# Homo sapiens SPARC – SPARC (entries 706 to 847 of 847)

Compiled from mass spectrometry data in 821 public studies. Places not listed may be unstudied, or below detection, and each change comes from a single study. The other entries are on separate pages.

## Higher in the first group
uterine fibroid tissue from women undergoing surgery vs uterine myometrium tissue from women undergoing surgery for uterine fibroids; fibroid vs myometrium: 1.6-fold (n=39)
tissue-engineered human veins; reconditioning with whole blood vs decellularized: 8.6-fold (n=15)
decalcified lumbar vertebral cancellous bone from human cadavers; osteoblastic vs osteolytic prostate cancer bone metastasis: 2.8-fold (n=14)
secreted proteins in culture medium of human WI-26 fibroblasts; GRASP55 knockout vs wild type: 2.2-fold (n=4)
human WI-38 fibroblasts made senescent by etoposide treatment; RAD23B siRNA vs non-targeting control siRNA, in etoposide-induced senescent cells: 1.5-fold (n=4)
human WI-38 fibroblasts replicatively senescent at population doubling level 68; RAD23B siRNA vs non-targeting control siRNA, in replicatively senescent cells: 1.4-fold (n=4)

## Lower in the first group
human A1847 ovarian cancer cells; dBET6-resistant vs parental: quantified only in parental (n=4)
BRAF-inhibitor-resistant human A375R melanoma cells selected with PLX4032; CR-1-31-B (10 nM, 36 h) vs DMSO: 9.2-fold (n=4)
albumin-depleted amniotic fluid from pregnant women; about 26 weeks vs about 20 weeks of gestation: 2.5-fold (n=7)
albumin-depleted amniotic fluid from pregnant women; about 31-33 weeks vs about 20 weeks of gestation: 2.6-fold (n=7)
extracellular vesicles isolated from human amniotic fluid; term vs second trimester gestation: 1.8-fold (n=6)
culture medium of human articular cartilage explants; inflammatory cytokines (TNF-alpha, IL-6, sIL-6R) vs untreated: 4.4-fold (n=3, technical repeats)
primary human brain astrocytes cultured from healthy cortical tissue; SARS-CoV-2 infection vs mock: 1.3-fold (n=3)
serum from human adults; ventilator-associated pneumonia vs healthy controls: 2.2-fold (n=4)
brain organoids derived from human induced pluripotent stem cells; novel reassortant OROV infection vs mock: quantified only in Mock (n=3)
primary normal human bronchial epithelial cells (NHBE) grown in culture; DZNep vs vehicle, SARS-CoV infected: 1.9-fold (n=6)
human clear cell renal cell carcinoma (ccRCC) cell line cells; STBD1 siRNA knockdown vs control siRNA: 2.4-fold (n=3)
cortical neurons differentiated from human induced pluripotent stem cells vs neural progenitor cells differentiated from human induced pluripotent stem cells; neurons vs neural progenitor cells: 2.3-fold (n=6)
10-week cortical organoids differentiated from human induced pluripotent stem cells vs human induced pluripotent stem cells (UCLiOO017-A-1 line); cortical organoids (BrainPhys medium) vs undifferentiated iPSCs: 3.4-fold (n=3)
cultured human cells (FamC set); Torin vs DMSO: 1.7-fold (n=4)
cultured human cells (FamC set); Torin plus CK2 inhibitor vs Torin alone: 1.6-fold (n=4)
cultured human cells (FamC set); Torin plus ATR inhibitor vs Torin alone: 1.3-fold (n=4)
cultured human cells (FamB set); Torin plus CK2 inhibitor vs Torin alone: 1.5-fold (n=4)
human dermal fibroblasts; DTT vs untreated: 2.1-fold (n=3)
human dermal fibroblasts; DTT vs no DTT, both with PDGF: 2.1-fold (n=3)
human neural stem cells differentiated in culture for 14 days vs human neural stem cells in culture; 14 days of differentiation (PBS) vs undifferentiated: 5.2-fold (n=3)
cytoplasmic fraction of primary human foreskin fibroblasts; HSV-1 RF (3 h) vs mock: 2.9-fold (n=3)
patient-derived human glioblastoma stem cells; LAMP2A knockdown vs control: 4-fold (n=4)
patient-derived GNS166 glioma stem cells cultured as adherent neural stem cell cultures; 5 µM FRB56 vs untreated: 1.6-fold (n=4)
culture medium of human HaCaT keratinocytes; V8 protease (24 h) vs vehicle control: 1.8-fold (n=5)
human HCC827 lung adenocarcinoma cells; gefitinib-resistant HCC827/GR vs parental HCC827: quantified only in HCC827 parental (n=3)
human FreeStyle 293-F (HEK293) suspension cells; AAV5 triple transfection (72 h) vs mock transfection: 1.8-fold (n=3)
human HEK293 cells; BI03058451 (1 µM, 24 h) vs DMSO: 2.1-fold (n=3)
human HEK293 cells; cycloheximide (100 µg/ml, 24 h) vs DMSO: 2.1-fold (n=3)
human HEK293 cells; CC-885 (1 µM, 24 h) vs DMSO: 2.1-fold (n=3)
human HEK293T cells; MG132 vs DMSO in complete medium: 1.8-fold (n=4)
human HEK293T cells; MLN4924 vs DMSO in complete medium: 2-fold (n=4)
human HEK293T cells; MLN4924 vs DMSO in cysteine-free medium: 1.6-fold (n=4)
human HFF-1 foreskin fibroblasts; HCMV infection (72 h) vs mock, in wild-type cells: 1.9-fold (n=4)
human HFF-1 foreskin fibroblasts; HCMV infection (48 h) vs mock, in ZAP knockout cells: 2.8-fold (n=4)
human HFF-1 foreskin fibroblasts; HCMV infection (72 h) vs mock, in ZAP knockout cells: 2.8-fold (n=4)
human HFF-1 foreskin fibroblast cells; monkeypox virus infection (12 h) vs mock infection (12 h): 2.8-fold (n=5)
human HFF-1 foreskin fibroblast cells; monkeypox virus infection (24 h) vs mock infection (24 h): 7.7-fold (n=5)
human HFFF-TERT fibroblasts; vaccinia virus 8 h vs 18 h mock: 1.8-fold (n=3)
human HFFF-TERT fibroblasts; vaccinia virus 12 h vs 18 h mock: 3.2-fold (n=3)
human HFFF-TERT fibroblasts; vaccinia virus 18 h vs 18 h mock: 3.9-fold (n=3)
human HFFF-TERT telomerase-immortalised foreskin fibroblasts; MVA infection (4 h) vs mock-infected: 4.4-fold (n=2)
human HFFF-TERT telomerase-immortalised foreskin fibroblasts; MVA infection (8 h) vs mock-infected: 6.6-fold (n=2)
human HFFF-TERT telomerase-immortalised foreskin fibroblasts; MVA infection (12 h) vs mock-infected: 7.7-fold (n=2)
human HFFF-TERT telomerase-immortalised foreskin fibroblasts; MVA infection (18 h) vs mock-infected: 6.1-fold (n=2)
human HFFF-TERT telomerase-immortalised foreskin fibroblasts; MVA infection with cytosine arabinoside (18 h) vs mock-infected: 5.4-fold (n=2)
human HMC3 microglial cells; narciclasine (24 h) vs DMSO: 9.2-fold (n=3)
human HMC3 microglial cells; Torin2 (24 h) vs DMSO: 2.9-fold (n=3)
human HT-1080 fibrosarcoma cells; miR-940 overexpression vs control pre-miR transfection: 6.4-fold (n=4)
human HT-1080 cells; PSTK knockout vs wild type: 2.2-fold (n=5)
human HT-1080 cells; PSTK knockout vs wild type, both treated with BSO: 2-fold (n=5)
proliferative early-passage human IMR90 lung fibroblasts; hydrogen peroxide (2 h, lysed 24 h later) vs untreated: 1.6-fold (n=3)
human iPSC-derived cells carrying doxycycline-inducible NGN2, cultured feeder-free; day 7 of neuronal induction vs undifferentiated iPSCs: 4.1-fold (n=3)
human iPSC-derived cells carrying doxycycline-inducible NGN2, cultured feeder-free; day 14 of neuronal induction vs undifferentiated iPSCs: 2.3-fold (n=3)
human induced pluripotent stem cells 201B7 vs human dermal fibroblasts HDF1388 in culture; iPSC 201B7 vs parental dermal fibroblasts: 5.6-fold (n=3)
macrophages differentiated from human induced pluripotent stem cells; IFNγ plus LPS vs IL-4 (48 h): 2.4-fold (n=3)
human iPSC-derived microglia-like cells; 1000 nM PTN vs untreated: 1.7-fold (n=4)
human KOLF2.1J iPSCs differentiated into neurons in culture; day 7 of neuronal differentiation vs undifferentiated iPSCs: 2.3-fold (n=5)
human KOLF2.1J iPSCs differentiated into neurons in culture; day 10 of neuronal differentiation vs undifferentiated iPSCs: 6.6-fold (n=5)
human KOLF2.1J iPSCs differentiated into neurons in culture; day 21 of neuronal differentiation vs undifferentiated iPSCs: quantified only in day 0 (n=5)
human NGN3-inducible iPSC-derived neurons (NGN3m line) differentiated in culture; day 5 vs day 3 of doxycycline-induced NGN3 differentiation: 1.5-fold (n=3)
human JMSU1 bladder cancer cells; erdafitinib-resistant vs parental: 1.8-fold (n=3)
human K029A melanoma cells; pitavastatin plus GGPP vs pitavastatin alone, in BRAF-inhibitor resistant cells: 3-fold (n=3)
human KGN granulosa tumor cells; PUM2 siRNA vs non-targeting siRNA: 1.7-fold (n=3)
human MD55A3 melanoma cells; IFNγ (250 U/ml, 48 h) vs untreated: 60-fold (n=2)
serum-free culture medium of human MDA-MB-231 breast cancer cells; palbociclib (7 days) vs DMSO: 1.7-fold (n=3)
human MDA-MB-231 triple-negative breast cancer cells; TR-57 (150 nM, 48 h) vs DMSO vehicle: 5.2-fold (n=11)
human PANC-1 pancreatic carcinoma cells; vvDD-IL15 vaccinia virus infection vs mock: 1.8-fold (n=4)
human PANC-1 pancreatic cancer cells; RMC-7977 (24 h) vs DMSO: 2.4-fold (n=3)
conditioned medium of human pancreatic stellate cells; SHP099 vs DMSO: 1.5-fold (n=3)
human PC-3 prostate cancer cells; β-boswellic acid (50 µM, 48 h) vs untreated: 2.2-fold (n=3)
human RPE1 cells arrested in G1 with palbociclib; enlarged cells vs contact-inhibited cells, both in palbociclib for 6 days: 2.4-fold (n=3)
in vitro differentiated human SGBS adipocytes; 10 µM TBBPS vs DMSO (4 days): 2.1-fold (n=4)
in vitro differentiated human SGBS adipocytes; rosiglitazone vs DMSO (8 days): 2-fold (n=3)
in vitro differentiated human SGBS adipocytes; 10 µM TBBPS vs DMSO (8 days): 1.7-fold (n=4)
in vitro differentiated human SGBS adipocytes; 10 µM TCBPA vs DMSO (8 days): 2-fold (n=4)
in vitro differentiated human SGBS adipocytes; 10 µM TCBPS vs DMSO (8 days): 1.8-fold (n=4)
human SK-N-BE2 neuroblastoma cells; VZV infection (48 h) vs uninfected: 1.8-fold (n=12)
formalin-fixed paraffin-embedded soft tissue sarcoma tumours from patients; synovial sarcoma vs undifferentiated pleomorphic sarcoma: 1.5-fold (n=8)
sonicate fluid from arthroplasty components removed at revision surgery from people; periprosthetic joint infection vs non-infectious arthroplasty failure: 2.3-fold (n=24)
postoperative abdominal drain fluid from patients after pancreatic surgery; postoperative leakage vs no leakage, day 1 after surgery: 1.8-fold (n=14)
postoperative abdominal drain fluid from patients after pancreatic surgery; postoperative leakage vs no leakage, day 3 after surgery: 1.5-fold (n=14)
human T-5H-FC#1 myxoid liposarcoma model cells transduced with lentiviral shRNA, grown as adherent monolayer cultures; GPX1 shRNA knockdown vs non-targeting control shRNA: 1.9-fold (n=3)
culture supernatant of human THP-1 cells; TNF plus cycloheximide (24 h) vs before treatment: 6-fold (n=4)
trophoblast organoids derived from human trophoblast stem cells; BAP1 overexpression vs control: 1.7-fold (n=3)
human U251 glioblastoma cells under continuous temozolomide treatment; temozolomide for 6 days vs untreated: 1.9-fold (n=5)
human U-2 OS osteosarcoma cells; CPSF6 knockdown vs non-silencing control, both at 37 °C: 1.5-fold (n=4)
human U-2 OS osteosarcoma cells; CPSF6 knockdown vs non-silencing control, both at 39 °C: 1.5-fold (n=4)
primary human umbilical vein endothelial cells (HUVEC); 1 mM glyoxal (48 h) vs untreated: 1.9-fold (n=4)
primary human umbilical vein endothelial cells (HUVEC) cultured in vitro; 1 mM glyoxal (48 h) vs untreated: 2.8-fold (n=4)
human WPMY-1 prostate stromal cells; miR-141 overexpression vs scrambled control: 1.6-fold (n=3)

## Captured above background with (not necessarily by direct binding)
newly synthesized proteins enriched by click chemistry from culture medium of human A375 melanoma cells; AHA-labeled newly synthesized protein enrichment vs methionine-only negative control, both untreated: 110-fold (n=4)
anti-HA Lyso-IP from human ARPE19 cells; TMEM192-HA Lyso-IP of wild type cells vs cells without HA tag: 4.6-fold (n=4)
culture medium of human 293T cells; biotinylated glycoproteins vs non-biotinylated background, parental cells: 3-fold (n=4)
culture medium of human 293T cells; biotinylated glycoproteins vs non-biotinylated background, TECPR2 mutant cells: 3.3-fold (n=4)
GFP-Trap pull-downs from lentivirally transduced human HUVECs; mEGFP-SEC22B pull-down vs mEGFP alone pull-down: quantified only in SEC22B-GFP (n=3)

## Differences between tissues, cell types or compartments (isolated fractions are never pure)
Homo sapiens; embryonal carcinoma cells vs foreskin fibroblasts: 1.6-fold lower (n=3)
Homo sapiens; primary adipocytes vs stromal vascular fraction: 2.6-fold higher (n=7)
guanidine-HCl extracts of thoracic aortic aneurysm tissue from patients; anion exchange early peak vs protein extract: 16-fold higher (n=3)
guanidine-HCl extracts of thoracic aortic aneurysm tissue from patients; anion exchange late peak vs early peak: 10-fold lower (n=3)
Homo sapiens blood plasma; extracellular vesicles vs neat plasma: 3.3-fold lower (n=2, technical repeats)
extracellular vesicles isolated by density gradient from postmortem brain tissue of individuals with Alzheimer's disease; density fraction 4 (endo-lysosomal-enriched EVs) vs fraction 1 (plasma membrane-enriched EVs): 2.1-fold higher (n=8)
Homo sapiens culture medium; CAF secretome vs colorectal cancer cell secretome: 6.5-fold higher (n=9)
Homo sapiens; cancer-associated fibroblasts vs cancer cell lines: 60-fold higher (n=3)
Homo sapiens cardiac progenitor cells extracellular vesicles; P2 subpopulation vs unfractionated bulk sEVs: 2.7-fold lower (n=4)
Homo sapiens cardiac progenitor cells extracellular vesicles; P3 subpopulation vs unfractionated bulk sEVs: 3-fold higher (n=4)
small extracellular vesicles from human cardiac progenitor cell cultures, SEC-separated; P1 vs P2 subpopulation: 2.3-fold higher (n=4)
small extracellular vesicles from human cardiac progenitor cell cultures, SEC-separated; P3 vs P2 subpopulation: 8.2-fold higher (n=4)
cortical brain tissue of healthy adult humans; isolated cerebral vessels vs bulk cortical tissue: 3.2-fold higher (n=4)
Homo sapiens cerebrospinal fluid; extracellular vesicles vs input CSF: 3.8-fold lower (n=2, technical repeats)
Homo sapiens; cultured fibroblasts vs cultured keratinocytes: 11-fold higher (n=5)
Homo sapiens; embryonic stem cells vs foreskin fibroblasts: 5.1-fold lower (n=3)
Homo sapiens; fibroblasts vs embryonic stem cells: 2.7-fold higher (n=3)
Homo sapiens; fibroblasts vs iPSCs: 3.8-fold higher (n=3)
Homo sapiens; foreskin fibroblasts vs H9 embryonic stem cells: 3.6-fold higher (n=3)
Homo sapiens; foreskin fibroblasts vs HS980 embryonic stem cells: 2.7-fold higher (n=3)
Homo sapiens foreskin fibroblasts; nuclear vs cytoplasmic fraction, mock-infected: 7.7-fold lower (n=3)
Homo sapiens; immortalized HCMEC/D3 cells vs primary HBMVEC: 4.6-fold lower (n=3)
Homo sapiens; hepatic stellate cells vs hepatocytes: quantified only in Stellate cells (n=3)
Homo sapiens; HepG2 cells vs PH5CH hepatocytes: 22-fold lower (n=3)
Homo sapiens; HT-29 cells vs iPSCs: 21-fold lower (n=3)
Homo sapiens; HUVECs vs iPSCs: 14-fold higher (n=3)
Homo sapiens; hiPS cells vs HEK293 cells, both carrying inducible KRAB-dCas9: 7.2-fold higher (n=3)
Homo sapiens; KURAMOCHI vs OVSAHO cells: quantified only in KURAMOCHI (n=6)
Homo sapiens; KURAMOCHI vs NIHOVCAR3 cells: 2.8-fold lower (n=6)
Homo sapiens; KURAMOCHI vs CAOV3 cells: 3.9-fold higher (n=6)
sorted cells of the IDH1-mutant astrocytoma-derived line LGG275 after growth factor withdrawal; CD44-negative GLAST-negative oligodendrocyte-like cells vs CD44-positive GLAST-positive astrocyte-like cells: 5.3-fold lower (n=3)
human neural stem cells; nucleus vs whole cell input: 2.8-fold lower (n=4)
human neural stem cells; nucleus vs cytosol: 2.9-fold lower (n=4)
Homo sapiens; stroma vs tumor epithelium: 7.8-fold higher (n=15)
Homo sapiens; RKO cells vs iPSCs: 26-fold lower (n=3)
Homo sapiens; skull vs pelvis: 1.8-fold higher (n=15)
Homo sapiens; skull vs vertebra: 2-fold higher (n=15)
Homo sapiens; subacromial bursa vs supraspinatus tendon: 3.3-fold lower (n=7)
Homo sapiens; fibroblast-like synoviocytes vs mesenchymal stromal cells: 6.1-fold lower (n=5)
Homo sapiens; visceral vs subcutaneous adipose tissue: 2-fold lower (n=32)
Homo sapiens; whole adipose tissue vs stromal vascular fraction: 2.1-fold higher (n=7)